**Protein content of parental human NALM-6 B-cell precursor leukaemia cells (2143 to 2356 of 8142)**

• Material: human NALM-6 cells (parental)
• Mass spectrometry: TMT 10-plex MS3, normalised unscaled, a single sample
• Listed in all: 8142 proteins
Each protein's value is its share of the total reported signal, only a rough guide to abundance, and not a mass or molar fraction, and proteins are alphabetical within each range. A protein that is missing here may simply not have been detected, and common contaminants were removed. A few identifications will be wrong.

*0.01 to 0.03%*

| gene name | description |
| --- | --- |
| AAK1 | AP2-associated protein kinase 1 |
| AATF | Protein AATF |
| AC011462.1 |  |
| ACBD3 | Golgi resident protein GCP60 |
| ADI1 | Acireductone dioxygenase |
| AGK | Acylglycerol kinase, mitochondrial |
| AK1 | Adenylate kinase isoenzyme 1 |
| AKT2 | RAC-beta serine/threonine-protein kinase |
| AL139260.3 |  |
| ALDH1A2 | Retinal dehydrogenase 2 |
| ANAPC1 | Anaphase-promoting complex subunit 1 |
| APOBEC3C | DNA dC->dU-editing enzyme APOBEC-3C |
| APOBEC3G | DNA dC->dU-editing enzyme APOBEC-3G |
| ARFGAP1 | ADP-ribosylation factor GTPase-activating protein 1 |
| ARFGEF2 | Brefeldin A-inhibited guanine nucleotide-exchange protein 2 |
| ARPC3 | Actin-related protein 2/3 complex subunit 3 |
| ARRB2 | Beta-arrestin-2 |
| ASPM | Abnormal spindle-like microcephaly-associated protein |
| ATE1 | Arginyl-tRNA--protein transferase 1 |
| BMP2K | BMP-2-inducible protein kinase |
| C12orf10 | chromosome 12 open reading frame 10 |
| CAMK1D | Calcium/calmodulin-dependent protein kinase type 1D |
| CAPZA2 | F-actin-capping protein subunit alpha-2 |
| CASP8 | Caspase-8 |
| CBFB | Core-binding factor subunit beta |
| CCDC12 | Coiled-coil domain-containing protein 12 |
| CCDC58 | coiled-coil domain containing 58 |
| CDCA2 | Cell division cycle-associated protein 2 |
| CDK9 | Cyclin-dependent kinase 9 |
| CHID1 | Chitinase domain-containing protein 1 |
| CHUK | Inhibitor of nuclear factor kappa-B kinase subunit alpha |
| CSRP1 | Cysteine and glycine-rich protein 1 |
| CTSD | Cathepsin D |
| CUEDC2 | CUE domain-containing protein 2 |
| CWC27 | Spliceosome-associated protein CWC27 homolog |
| CYB5B | Cytochrome b5 type B |
| CYCS | Cytochrome c |
| DDB2 | DNA damage-binding protein 2 |
| DDX31 | ATP-dependent DNA helicase DDX31 |
| DDX51 | ATP-dependent RNA helicase DDX51 |
| DEF6 | Differentially expressed in FDCP 6 homolog |
| DHX57 | Putative ATP-dependent RNA helicase DHX57 |
| DICER1 | Endoribonuclease Dicer |
| DIEXF | digestive organ expansion factor homolog (zebrafish) |
| DIMT1 | Dimethyladenosine transferase |
| DTX3L | E3 ubiquitin-protein ligase DTX3L |
| DYNLL2 | Dynein light chain 2, cytoplasmic |
| EEF2K | Eukaryotic elongation factor 2 kinase |
| EIF4ENIF1 | Eukaryotic translation initiation factor 4E transporter |
| EIF4H | Eukaryotic translation initiation factor 4H |
| EIF6 | Eukaryotic translation initiation factor 6 |
| ERLIN1 | Erlin-1 |
| ETFDH | Electron transfer flavoprotein-ubiquinone oxidoreductase, mitochondrial |
| FAM213A | family with sequence similarity 213 member A |
| FASTKD5 | FAST kinase domain-containing protein 5, mitochondrial |
| FHL1 | Four and a half LIM domains protein 1 |
| FKBP8 | Peptidyl-prolyl cis-trans isomerase FKBP8 |
| FLOT2 | Flotillin-2 |
| FNTA | Protein farnesyltransferase/geranylgeranyltransferase type-1 subunit alpha |
| FYTTD1 | UAP56-interacting factor |
| GNE | Bifunctional UDP-N-acetylglucosamine 2-epimerase/N-acetylmannosamine kinase |
| GPT2 | Alanine aminotransferase 2 |
| GSN | Gelsolin |
| GSTM1 | Glutathione S-transferase Mu 1 |
| GTF2E1 | General transcription factor IIE subunit 1 |
| HIRIP3 | HIRA-interacting protein 3 |
| HMBS | Porphobilinogen deaminase |
| HSPBP1 | Hsp70-binding protein 1 |
| IDH3B | Isocitrate dehydrogenase [NAD] subunit beta, mitochondrial |
| INTS13 | Integrator complex subunit 13 |
| INTS3 | Integrator complex subunit 3 |
| INTS6 | Integrator complex subunit 6 |
| IPO11 | Importin-11 |
| ITGA4 | Integrin alpha-4 |
| ITGB2 | Integrin beta-2 |
| JPT2 | Jupiter microtubule associated homolog 2 |
| KAT7 | Histone acetyltransferase KAT7 |
| KDM5C | Lysine-specific demethylase 5C |
| KIF1BP | KIF1 binding protein |
| KLC2 | Kinesin light chain 2 |
| KPNA1 | Importin subunit alpha-5 |
| KRT19 | Keratin, type I cytoskeletal 19 |
| LCOR | Ligand-dependent corepressor |
| LEO1 | RNA polymerase-associated protein LEO1 |
| LSG1 | Large subunit GTPase 1 homolog |
| LYPLA2 | Acyl-protein thioesterase 2 |
| MAGT1 | Dolichyl-diphosphooligosaccharide--protein glycosyltransferase subunit MAGT1 |
| MAIP1 | m-AAA protease-interacting protein 1, mitochondrial |
| MAP3K20 | Mitogen-activated protein kinase kinase kinase 20 |
| MARCKSL1 | MARCKS-related protein |
| MBD2 | Methyl-CpG-binding domain protein 2 |
| MED14 | Mediator of RNA polymerase II transcription subunit 14 |
| MED17 | Mediator of RNA polymerase II transcription subunit 17 |
| MGME1 | Mitochondrial genome maintenance exonuclease 1 |
| MMS22L | Protein MMS22-like |
| MRPL11 | Large ribosomal subunit protein uL11m |
| MRPL39 | Large ribosomal subunit protein mL39 |
| MT-CO2 | Cytochrome c oxidase subunit 2 |
| MTIF2 | Translation initiation factor IF-2, mitochondrial |
| NADK2 | NAD kinase 2, mitochondrial |
| NAPRT | Nicotinate phosphoribosyltransferase |
| NCOA5 | Nuclear receptor coactivator 5 |
| NDUFA10 | NADH dehydrogenase [ubiquinone] 1 alpha subcomplex subunit 10, mitochondrial |
| NDUFA4 | Cytochrome c oxidase subunit NDUFA4 |
| NDUFA9 | NADH dehydrogenase [ubiquinone] 1 alpha subcomplex subunit 9, mitochondrial |
| NDUFAB1 | Acyl carrier protein, mitochondrial |
| NDUFAF2 | NADH dehydrogenase [ubiquinone] 1 alpha subcomplex assembly factor 2 |
| NDUFV1 | NADH dehydrogenase [ubiquinone] flavoprotein 1, mitochondrial |
| NDUFV2 | NADH dehydrogenase [ubiquinone] flavoprotein 2, mitochondrial |
| NEDD8-MDP1 | NEDD8-MDP1 readthrough |
| NELFCD | Negative elongation factor C/D |
| NFX1 | Transcriptional repressor NF-X1 |
| NIPSNAP3A | Protein NipSnap homolog 3A |
| NOL7 | U3 small nucleolar RNA-associated protein NOL7 |
| NOL9 | Polynucleotide 5'-hydroxyl-kinase NOL9 |
| NOP9 | Nucleolar protein 9 |
| NUDCD3 | NudC domain-containing protein 3 |
| OGFOD1 | Prolyl 3-hydroxylase OGFOD1 |
| PACSIN3 | Protein kinase C and casein kinase substrate in neurons protein 3 |
| PARG | Poly(ADP-ribose) glycohydrolase |
| PDLIM7 | PDZ and LIM domain protein 7 |
| PELP1 | Proline-, glutamic acid- and leucine-rich protein 1 |
| PEPD | Xaa-Pro dipeptidase |
| PFDN4 | Prefoldin subunit 4 |
| PGM3 | Phosphoacetylglucosamine mutase |
| PHF14 | PHD finger protein 14 |
| PHKB | Phosphorylase b kinase regulatory subunit beta |
| PIN1 | Peptidyl-prolyl cis-trans isomerase NIMA-interacting 1 |
| POLD2 | DNA polymerase delta subunit 2 |
| POLR2H | DNA-directed RNA polymerases I, II, and III subunit RPABC3 |
| PPIL1 | Peptidyl-prolyl cis-trans isomerase-like 1 |
| PPP1R8 | Nuclear inhibitor of protein phosphatase 1 |
| PPP1R9B | Neurabin-2 |
| PQBP1 | Polyglutamine-binding protein 1 |
| PRDX5 | Peroxiredoxin-5, mitochondrial |
| PREPL | Prolyl endopeptidase-like |
| PSMB10 | Proteasome subunit beta type-10 |
| PSMD8 | 26S proteasome non-ATPase regulatory subunit 8 |
| PSMD9 | 26S proteasome non-ATPase regulatory subunit 9 |
| PTMA | Prothymosin alpha |
| QDPR | Dihydropteridine reductase |
| QRICH1 | Transcriptional regulator QRICH1 |
| RABGEF1 | Rab5 GDP/GTP exchange factor |
| RAD54L2 | Helicase ARIP4 |
| RAI14 | Ankycorbin |
| RB1CC1 | RB1-inducible coiled-coil protein 1 |
| REEP5 | Receptor expression-enhancing protein 5 |
| RMDN1 | Regulator of microtubule dynamics protein 1 |
| RNF214 | RING finger protein 214 |
| RPL27A | Large ribosomal subunit protein uL15 |
| RPL37 | Large ribosomal subunit protein eL37 |
| RPTOR | Regulatory-associated protein of mTOR |
| RPUSD2 | Pseudouridylate synthase RPUSD2 |
| SAMHD1 | Deoxynucleoside triphosphate triphosphohydrolase SAMHD1 |
| SCAF8 | SR-related and CTD-associated factor 8 |
| SCYL1 | N-terminal kinase-like protein |
| SCYL2 | SCY1-like protein 2 |
| SEC62 | Translocation protein SEC62 |
| SEL1L | Protein sel-1 homolog 1 |
| SIRT1 | NAD-dependent protein deacetylase sirtuin-1 |
| SLC16A1 | Monocarboxylate transporter 1 |
| SLIRP | SRA stem-loop-interacting RNA-binding protein, mitochondrial |
| SMG8 | Nonsense-mediated mRNA decay factor SMG8 |
| SMNDC1 | Survival of motor neuron-related-splicing factor 30 |
| SNRNP40 | U5 small nuclear ribonucleoprotein 40 kDa protein |
| SNRPG | Small nuclear ribonucleoprotein G |
| SNTB1 | Beta-1-syntrophin |
| SORL1 | Sortilin-related receptor |
| SPCS3 | Signal peptidase complex subunit 3 |
| SPG11 | Spatacsin |
| SPG7 | Mitochondrial inner membrane m-AAA protease component paraplegin |
| SPIN1 | Spindlin-1 |
| SPTLC2 | Serine palmitoyltransferase 2 |
| SRBD1 | S1 RNA-binding domain-containing protein 1 |
| SRSF2 | Serine/arginine-rich splicing factor 2 |
| SRSF7 | Serine/arginine-rich splicing factor 7 |
| STAM2 | Signal transducing adapter molecule 2 |
| STAU2 | Double-stranded RNA-binding protein Staufen homolog 2 |
| STUB1 | E3 ubiquitin-protein ligase CHIP |
| STX7 | Syntaxin-7 |
| TBC1D9B | TBC1 domain family member 9B |
| TBK1 | Serine/threonine-protein kinase TBK1 |
| TCL1A | T-cell leukemia/lymphoma protein 1A |
| TGOLN2 | Trans-Golgi network integral membrane protein 2 |
| TGS1 | Trimethylguanosine synthase |
| THADA | tRNA (32-2'-O)-methyltransferase regulator THADA |
| THOC7 | THO complex subunit 7 |
| TK1 | Thymidine kinase, cytosolic |
| TM9SF3 | Transmembrane 9 superfamily member 3 |
| TMSB4X | Thymosin beta-4 |
| TNPO2 | Transportin-2 |
| TRAPPC11 | Trafficking protein particle complex subunit 11 |
| TRIP4 | Activating signal cointegrator 1 |
| TTF1 | Transcription termination factor 1 |
| UBE4B | Ubiquitin conjugation factor E4 B |
| UCHL3 | Ubiquitin carboxyl-terminal hydrolase isozyme L3 |
| UFD1 | Ubiquitin recognition factor in ER-associated degradation protein 1 |
| USP25 | Ubiquitin carboxyl-terminal hydrolase 25 |
| VAPB | Vesicle-associated membrane protein-associated protein B/C |
| VAT1 | Synaptic vesicle membrane protein VAT-1 homolog |
| VAV3 | Guanine nucleotide exchange factor VAV3 |
| VPREB1 | Immunoglobulin iota chain |
| VPS28 | Vacuolar protein sorting-associated protein 28 homolog |
| VPS50 | Syndetin |
| XRCC4 | DNA repair protein XRCC4 |
| YTHDC1 | YTH domain-containing protein 1 |
| ZAP70 | Tyrosine-protein kinase ZAP-70 |
| ZBTB11 | Zinc finger and BTB domain-containing protein 11 |
| ZCCHC6 | zinc finger CCHC-type containing 6 |
| ZEB2 | Zinc finger E-box-binding homeobox 2 |
| ZMAT2 | Zinc finger matrin-type protein 2 |
| ZNF318 | Zinc finger protein 318 |
| ZNF451 | E3 SUMO-protein ligase ZNF451 |
| ZWILCH | Protein zwilch homolog |